# AQP4 (Aquaporin-4) in Sus scrofa [A0A287AVU9]

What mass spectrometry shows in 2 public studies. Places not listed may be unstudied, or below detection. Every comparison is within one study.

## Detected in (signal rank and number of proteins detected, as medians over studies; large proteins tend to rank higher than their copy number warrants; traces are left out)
- caudate nucleus  #470 of 5100 (1 study)
- cerebral cortex  #1000 of 4600 (1 study)

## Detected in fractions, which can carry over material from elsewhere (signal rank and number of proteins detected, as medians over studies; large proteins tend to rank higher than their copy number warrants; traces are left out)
- gastric parietal cells, stimulation-associated vesicles  #660 of 2400 (1 study)